== Orthochromatic versus polychromatophilic human erythroblasts: proteome changes (rows 1–297 of 891) ==

Human CD34+ progenitors were differentiated into erythroid cells in culture, and the last two nucleated stages were isolated by sorting. Orthochromatic erythroblasts have stopped dividing and are preparing to expel their nucleus and clear most organelles, and they are compared here with polychromatophilic erythroblasts.

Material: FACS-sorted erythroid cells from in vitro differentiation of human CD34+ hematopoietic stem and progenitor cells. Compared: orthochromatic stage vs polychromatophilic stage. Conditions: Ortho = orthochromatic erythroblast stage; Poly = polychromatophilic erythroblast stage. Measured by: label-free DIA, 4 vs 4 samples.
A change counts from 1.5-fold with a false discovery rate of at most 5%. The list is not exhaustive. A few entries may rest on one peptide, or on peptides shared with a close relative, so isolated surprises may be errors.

Of 5850 proteins compared, 452 were higher and 439 lower in “Ortho” than in “Poly”.

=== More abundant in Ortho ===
gene_name	name	fold_change
PLIN2	Perilipin-2	38×
PASK	PAS domain-containing serine/threonine-protein kinase	21×
SLC4A7	Sodium bicarbonate cotransporter 3	19×
TMCC2	Transmembrane and coiled-coil domains protein 2	19×
HMOX1	Heme oxygenase 1	17×
RSAD2	S-adenosylmethionine-dependent nucleotide dehydratase RSAD2	12×
ARG1	Arginase-1	11×
KIF21A	Kinesin-like protein KIF21A	9.7×
ZMYM4	Zinc finger MYM-type protein 4	8.8×
ARL4A	ADP-ribosylation factor-like protein 4A	6.9×
HPS1	BLOC-3 complex member HPS1	6.6×
XPO7	Isoform of Q9UIA9, Exportin-7	6.5×
RTEL1	Regulator of telomere elongation helicase 1	5.9×
PLIN4	Perilipin-4	5.7×
FBXO30	F-box only protein 30	5.6×
GAMT	Guanidinoacetate N-methyltransferase	5.4×
TMEM248	Transmembrane protein 248	5.2×
GLUL	Glutamine synthetase	5.2×
SH3BGRL3	SH3 domain-binding glutamic acid-rich-like protein 3	5.2×
EIF4G3	Isoform of O43432, Eukaryotic translation initiation factor 4 gamma 3	5.1×
IRAG2	Inositol 1,4,5-triphosphate receptor associated 2	5×
TRIM58	E3 ubiquitin-protein ligase TRIM58	4.9×
TP53BP2	Apoptosis-stimulating of p53 protein 2	4.8×
CLSPN	Claspin	4.8×
HMG20B	SWI/SNF-related matrix-associated actin-dependent regulator of chromatin subfamily E member 1-related	4.7×
ALDH3A2	Aldehyde dehydrogenase family 3 member A2	4.7×
TTC13	Tetratricopeptide repeat protein 13	4.6×
GINS4	DNA replication complex GINS protein SLD5	4.5×
BPGM	Bisphosphoglycerate mutase	4.5×
BRAT1	Integrator complex assembly factor BRAT1	4.3×
CCNDBP1	Cyclin-D1-binding protein 1	4.3×
FAM193A	Isoform of P78312, Protein FAM193A	4.2×
C1QA	Complement C1q subcomponent subunit A	4.1×
ZNHIT6	Box C/D snoRNA protein 1	4×
ARG2	Arginase-2, mitochondrial	3.9×
TBCEL	Tubulin-specific chaperone cofactor E-like protein	3.9×
UBE2H	Ubiquitin-conjugating enzyme E2 H	3.9×
TUFT1	Tuftelin	3.9×
BCL2L1	Bcl-2-like protein 1	3.9×
MVP	Major vault protein	3.8×
CTSH	Pro-cathepsin H	3.8×
TTLL4	Tubulin monoglutamylase TTLL4	3.8×
C1QC	Complement C1q subcomponent subunit C	3.8×
GAB2	GRB2-associated-binding protein 2	3.7×
ANKRD9	Ankyrin repeat domain-containing protein 9	3.7×
MAK16	Protein MAK16 homolog	3.7×
LPIN2	Phosphatidate phosphatase LPIN2	3.7×
EPC1	Enhancer of polycomb homolog 1	3.7×
PRRC2B	Protein PRRC2B	3.6×
SNPH/SYBU	Syntaphilin	3.6×
KLC3	Kinesin light chain 3	3.6×
HSPB7	Isoform of Q9UBY9, Heat shock 27kDa protein family, member 7 (Cardiovascular), isoform CRA_c	3.5×
NECTIN1	Nectin-1	3.5×
USP16	Ubiquitin carboxyl-terminal hydrolase 16	3.5×
PRKAR1B	cAMP-dependent protein kinase type I-beta regulatory subunit	3.5×
SELENBP1	Methanethiol oxidase	3.4×
CDC23	Cell division cycle protein 23 homolog	3.4×
NGRN	Neugrin	3.4×
SYNE1	Nesprin-1	3.3×
SNCA	Alpha-synuclein	3.3×
ABHD6	Monoacylglycerol lipase ABHD6	3.3×
TDRD3	Tudor domain-containing protein 3	3.3×
WEE2	Wee1-like protein kinase 2	3.3×
GRIP2	Glutamate receptor-interacting protein 2	3.3×
UACA	Uveal autoantigen with coiled-coil domains and ankyrin repeats	3.3×
CA1	Carbonic anhydrase 1	3.2×
CLGN	Calmegin	3.2×
PGM1	Phosphoglucomutase-1	3.1×
PHC2	Polyhomeotic-like protein 2	3.1×
SIAE	Sialate O-acetylesterase	3×
AAK1	AP2-associated protein kinase 1	3×
NAT14	Probable N-acetyltransferase 14	2.9×
RIOK3	Serine/threonine-protein kinase RIO3	2.9×
KMT2C	Histone-lysine N-methyltransferase 2C	2.9×
CDK17	Cyclin-dependent kinase 17	2.9×
ABCA7	Phospholipid-transporting ATPase ABCA7	2.8×
HSF1	Heat shock factor protein 1	2.8×
GPCPD1	Glycerophosphocholine phosphodiesterase GPCPD1	2.8×
VCL	Vinculin	2.8×
UTP25	U3 small nucleolar RNA-associated protein 25 homolog	2.8×
YOD1	Ubiquitin thioesterase OTU1	2.8×
MARCHF6	E3 ubiquitin-protein ligase MARCHF6	2.8×
DOK2	Isoform of O60496, Docking protein 2	2.8×
MTHFD2	Bifunctional methylenetetrahydrofolate dehydrogenase/cyclohydrolase, mitochondrial	2.8×
DDX28	Probable ATP-dependent RNA helicase DDX28	2.8×
CD55	Complement decay-accelerating factor	2.8×
SLC2A1	Solute carrier family 2, facilitated glucose transporter member 1	2.7×
CDKN1B	Cyclin-dependent kinase inhibitor 1B	2.7×
FOXO3	Forkhead box protein O3	2.7×
ULK3	Serine/threonine-protein kinase ULK3	2.7×
CLCN6	H(+)/Cl(-) exchange transporter 6	2.7×
PAGE2B/PAGE2	Putative G antigen family E member 3	2.7×
C4B	Complement C4-B	2.7×
RBL2	Retinoblastoma-like protein 2	2.6×
SETX	Probable helicase senataxin	2.6×
EPHB4	Ephrin type-B receptor 4	2.6×
PEX1	Peroxisomal ATPase PEX1	2.6×
EPB41	Protein 4.1	2.6×
BUB1	Mitotic checkpoint serine/threonine-protein kinase BUB1	2.6×
ZNF598	E3 ubiquitin-protein ligase ZNF598	2.6×
ISG20	Interferon-stimulated gene 20 kDa protein	2.6×
RAB2B	Ras-related protein Rab-2B	2.6×
TARBP1	tRNA (guanosine(18)-2'-O)-methyltransferase TARBP1	2.6×
TAB3	TGF-beta-activated kinase 1 and MAP3K7-binding protein 3	2.6×
RAP1GAP	Rap1 GTPase-activating protein 1	2.5×
JCHAIN	Immunoglobulin J chain	2.5×
SLC14A1	Urea transporter 1	2.5×
OSBP2	Oxysterol-binding protein 2	2.5×
POLI	Isoform of Q9UNA4, DNA polymerase iota	2.5×
THOC7	THO complex subunit 7	2.5×
NAPB	Beta-soluble NSF attachment protein	2.5×
WWC3	Protein WWC3	2.5×
YRDC	Threonylcarbamoyl-AMP synthase	2.5×
PEX19	Peroxisomal biogenesis factor 19	2.5×
SLC2A4	Solute carrier family 2, facilitated glucose transporter member 4	2.5×
FOXO4	Forkhead box protein O4	2.5×
BSDC1	BSD domain-containing protein 1	2.5×
POGLUT1	Protein O-glucosyltransferase 1	2.4×
MKRN1	E3 ubiquitin-protein ligase makorin-1	2.4×
MAP2K3	Dual specificity mitogen-activated protein kinase kinase 3	2.4×
MANBA	Beta-mannosidase	2.4×
PEAK1	Inactive tyrosine-protein kinase PEAK1	2.4×
SESN3	Sestrin-3	2.4×
MTMR4	Phosphatidylinositol-3,5-bisphosphate 3-phosphatase MTMR4	2.4×
CCS	Copper chaperone for superoxide dismutase	2.4×
MED6	Mediator of RNA polymerase II transcription subunit 6	2.4×
POLR3E	DNA-directed RNA polymerase III subunit RPC5	2.4×
YPEL5	Protein yippee-like 5	2.4×
CLU	Clusterin	2.4×
TRAK2	Trafficking kinesin-binding protein 2	2.3×
RALBP1	RalA-binding protein 1	2.3×
STOM	Stomatin	2.3×
ANXA5	Annexin A5	2.3×
LNX2	Ligand of Numb protein X 2	2.3×
TAF1	Transcription initiation factor TFIID subunit 1	2.3×
APOL1	Apolipoprotein L1	2.3×
RFX1	MHC class II regulatory factor RFX1	2.3×

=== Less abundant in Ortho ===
gene	name	fold_change
TASOR	Protein TASOR	35×
SLC26A2	Sulfate transporter	14×
FBXO5	F-box only protein 5	11×
CARNMT1	Carnosine N-methyltransferase	8×
CIAO3	Cytosolic iron-sulfur assembly component 3	7.3×
TIMELESS	Protein timeless homolog	6.5×
GPR89A/GPR89B	Golgi pH regulator A	6.3×
RRM2	Ribonucleoside-diphosphate reductase subunit M2	5.6×
OBI1	ORC ubiquitin ligase 1	5.4×
SGO1	Shugoshin 1	5.1×
TSR3	18S rRNA aminocarboxypropyltransferase	5.1×
UBE2T	Ubiquitin-conjugating enzyme E2 T	4.7×
UTP23	rRNA-processing protein UTP23 homolog	4.6×
ZFC3H1	Zinc finger C3H1 domain-containing protein	4.5×
ZNF672	Zinc finger protein 672	4.5×
TK1	Thymidine kinase, cytosolic	4.5×
NEPRO	Nucleolus and neural progenitor protein	4.4×
CCNB2	G2/mitotic-specific cyclin-B2	4.4×
TTF1	Transcription termination factor 1	4.3×
CCNB1	G2/mitotic-specific cyclin-B1	4.3×
KPNA2	Importin subunit alpha-1	4.3×
AURKA	Aurora kinase A	4.3×
PGM3	Phosphoacetylglucosamine mutase	4.3×
MT1X	Metallothionein-1X	4.2×
ESCO2	N-acetyltransferase ESCO2	4.1×
AATF	Protein AATF	4.1×
TACC3	Transforming acidic coiled-coil-containing protein 3	4×
TYMS	Thymidylate synthase	4×
AGPAT1	1-acyl-sn-glycerol-3-phosphate acyltransferase alpha	4×
CCNA2	Cyclin-A2	3.8×
CLN5	Bis(monoacylglycero)phosphate synthase CLN5	3.7×
ZNF888	Zinc finger protein 888	3.7×
ZEB2	Zinc finger E-box-binding homeobox 2	3.6×
DLC1	Rho GTPase-activating protein 7	3.6×
INSR	Insulin receptor	3.5×
TPX2	Targeting protein for Xklp2	3.5×
BUB1B	Mitotic checkpoint serine/threonine-protein kinase BUB1 beta	3.5×
RAD51	DNA repair protein RAD51 homolog 1	3.5×
ANLN	Anillin	3.5×
POLE4	DNA polymerase epsilon subunit 4	3.5×
SPPL2B	Signal peptide peptidase-like 2B	3.4×
PRC1	Protein regulator of cytokinesis 1	3.4×
ALG5	Dolichyl-phosphate beta-glucosyltransferase	3.4×
TAF8	Transcription initiation factor TFIID subunit 8	3.4×
DMAC1	Distal membrane-arm assembly complex protein 1	3.4×
ESPL1	Separin	3.3×
SNTB1	Beta-1-syntrophin	3.3×
UBE2S	Ubiquitin-conjugating enzyme E2 S	3.2×
CDC45	Cell division control protein 45 homolog	3.2×
UBE2C	Ubiquitin-conjugating enzyme E2 C	3.2×
HMMR	Hyaluronan mediated motility receptor	3.2×
SKA1	SKA complex subunit 1	3.1×
ZNF526	Zinc finger protein 526	3.1×
UHRF1	E3 ubiquitin-protein ligase UHRF1	3.1×
ARRB1	Beta-arrestin-1	3.1×
DHFR	Dihydrofolate reductase	3.1×
PCNA	Proliferating cell nuclear antigen	3.1×
PDCD4	Programmed cell death protein 4	3.1×
KIF11	Kinesin-like protein KIF11	3×
CENPE	Centromere-associated protein E	3×
MASTL	Serine/threonine-protein kinase greatwall	3×
SKA3	Spindle and kinetochore-associated protein 3	3×
AURKB	Aurora kinase B	3×
GTF2H1	General transcription factor IIH subunit 1	2.9×
SLBP	Histone RNA hairpin-binding protein	2.9×
SKA2	Spindle and kinetochore-associated protein 2	2.9×
ECT2	Protein ECT2	2.9×
KIF22	Kinesin-like protein KIF22	2.8×
POP7	Ribonuclease P protein subunit p20	2.8×
PPP4R3B	Serine/threonine-protein phosphatase 4 regulatory subunit 3B	2.8×
CDCA5	Sororin	2.8×
POLR3D	DNA-directed RNA polymerase III subunit RPC4	2.8×
KIF18B	Kinesin-like protein KIF18B	2.8×
NOP14	Nucleolar protein 14	2.8×
TTK	Dual specificity protein kinase TTK	2.8×
MAP7D1	MAP7 domain-containing protein 1	2.8×
PSMC3IP	Homologous-pairing protein 2 homolog	2.8×
TOP3A	DNA topoisomerase 3-alpha	2.7×
RACGAP1	Rac GTPase-activating protein 1	2.7×
FAM83D	Protein FAM83D	2.7×
DEPDC1B	DEP domain-containing protein 1B	2.7×
ATXN10	Ataxin-10	2.7×
EEF2K	Eukaryotic elongation factor 2 kinase	2.7×
DLGAP5	Disks large-associated protein 5	2.6×
SPAG5	Sperm-associated antigen 5	2.6×
LTV1	Protein LTV1 homolog	2.6×
RIF1	Telomere-associated protein RIF1	2.6×
ERCC1	DNA excision repair protein ERCC-1	2.6×
RRM1	Ribonucleoside-diphosphate reductase large subunit	2.6×
KLF16	Krueppel-like factor 16	2.6×
FOXJ3	Forkhead box protein J3	2.6×
KIFC1	Kinesin-like protein KIFC1	2.6×
ASDURF	ASNSD1 upstream open reading frame protein	2.6×
CKAP2	Cytoskeleton-associated protein 2	2.5×
OIP5	Protein Mis18-beta	2.5×
ACTMAP	Actin maturation protease	2.5×
ATAD2	ATPase family AAA domain-containing protein 2	2.5×
CHAF1A	Chromatin assembly factor 1 subunit A	2.5×
ANKRD27	Ankyrin repeat domain-containing protein 27	2.5×
ZWINT	Outer kinetochore KNL1 complex subunit ZWINT	2.5×
PNO1	RNA-binding protein PNO1	2.4×
CCDC32	Coiled-coil domain-containing protein 32	2.4×
REPIN1	DNA-binding protein REPIN1	2.4×
HLTF	Helicase-like transcription factor	2.4×
UCK2	Uridine-cytidine kinase 2	2.4×
DDX49	Probable ATP-dependent RNA helicase DDX49	2.4×
THUMPD3	tRNA (guanine(6)-N(2))-methyltransferase THUMP3	2.4×
GPT	Alanine aminotransferase 1	2.4×
PPP1R12A	Protein phosphatase 1 regulatory subunit 12A	2.4×
MAP3K1	Mitogen-activated protein kinase kinase kinase 1	2.4×
NUSAP1	Nucleolar and spindle-associated protein 1	2.4×
CEP170	Centrosomal protein of 170 kDa	2.3×
MVK	Mevalonate kinase	2.3×
BRD9	Bromodomain-containing protein 9	2.3×
PEX26	Peroxisome assembly protein 26	2.3×
NOL8	Nucleolar protein 8	2.3×
CCND3	G1/S-specific cyclin-D3	2.3×
STAU2	Double-stranded RNA-binding protein Staufen homolog 2	2.3×
KIF20B	Kinesin-like protein KIF20B	2.3×
KIAA0319L	Dyslexia-associated protein KIAA0319-like protein	2.3×
COX15	Heme A synthase COX15	2.3×
LSM14B	Protein LSM14 homolog B	2.2×
CCDC50	Coiled-coil domain-containing protein 50	2.2×
TUBB	Tubulin beta chain	2.2×
UTP18	U3 small nucleolar RNA-associated protein 18 homolog	2.2×
CLK2	Dual specificity protein kinase CLK2	2.2×
ATAD5	ATPase family AAA domain-containing protein 5	2.2×
KNSTRN	Small kinetochore-associated protein	2.2×
RPAP3	RNA polymerase II-associated protein 3	2.2×
GTF2I	General transcription factor II-I	2.2×
URB1	Nucleolar pre-ribosomal-associated protein 1	2.2×
CHAF1B	Chromatin assembly factor 1 subunit B	2.2×
CEBPZ	CCAAT/enhancer-binding protein zeta	2.2×
RCOR1	REST corepressor 1	2.2×
UTP3	Something about silencing protein 10	2.2×
LIN9	Protein lin-9 homolog	2.2×

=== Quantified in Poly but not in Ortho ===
gene	protein	replicates_detected
PAPSS1	Bifunctional 3'-phosphoadenosine 5'-phosphosulfate synthase 1	4/4
CNOT6	CCR4-NOT transcription complex subunit 6	4/4
PTTG1	Securin	4/4
ZNF518A	Zinc finger protein 518A	4/4
RDH10	Retinol dehydrogenase 10	4/4
CABP4	Calcium-binding protein 4	4/4
ZC3H7B	Zinc finger CCCH domain-containing protein 7B	4/4
SELENOK	Selenoprotein K	4/4
CEP83	Centrosomal protein of 83 kDa	4/4
SGO2	Shugoshin 2	4/4
CLCN4	H(+)/Cl(-) exchange transporter 4	4/4
GMNN	Geminin	4/4
PRR11	Proline-rich protein 11	4/4
PKIG	cAMP-dependent protein kinase inhibitor gamma	4/4
SNX29	Sorting nexin-29	4/4
PEX13	Peroxisomal membrane protein PEX13	4/4
CHKA	Choline kinase alpha	4/4
CANT1	Soluble calcium-activated nucleotidase 1	4/4
SLC30A7	Zinc transporter 7	4/4
COBLL1	Cordon-bleu protein-like 1	4/4
MEA1	Male-enhanced antigen 1	4/4
KIFAP3	Kinesin-associated protein 3	4/4
TSEN2	tRNA-splicing endonuclease subunit Sen2	4/4
MYBL2	Myb-related protein B	4/4

Proteins of DNA replication and mitosis, such as cyclins B1 and B2, aurora kinase A, thymidine kinase, ribonucleotide reductase M2 and thymidylate synthase, drop sharply, which matches the final exit from the cell cycle. Heme oxygenase 1, the perilipins and arginase-1 rise.